Cancer/testis antigen family 45 member A1 (CT45A1) in Homo sapiens [Q5HYN5]

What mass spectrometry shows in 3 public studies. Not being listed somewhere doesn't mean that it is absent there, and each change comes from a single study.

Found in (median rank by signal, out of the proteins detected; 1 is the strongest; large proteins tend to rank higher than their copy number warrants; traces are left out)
- OCI-AML2 cells | rank 1800 of 2700 (1 study)

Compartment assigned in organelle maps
- nucleus/chromatin | U2OS cells

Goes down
- 100 nM crenolanib vs DMSO control, in human MOLM-14 acute myeloid leukemia cells: 1.5x (n=3)